# PG 20:4_16:0

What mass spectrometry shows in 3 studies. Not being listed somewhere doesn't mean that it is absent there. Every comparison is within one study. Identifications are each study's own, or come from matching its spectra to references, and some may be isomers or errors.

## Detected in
- blood serum (Mus musculus) — 1 study
- liver (Mus musculus) — 1 study
- brain (Mus musculus) — 1 study

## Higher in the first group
- serum of adult male C57BL/6 mice | high-fat diet vs chow diet, both with plain water | 3.5-fold (n=11)
- esophageal biopsy tissue from patients | esophageal adenocarcinoma vs healthy normal esophagus | 1.7-fold (n=10)

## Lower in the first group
- serum of adult male C57BL/6 mice | deoxycholic acid in drinking water vs plain water, both on high-fat diet | 1.5-fold (n=11)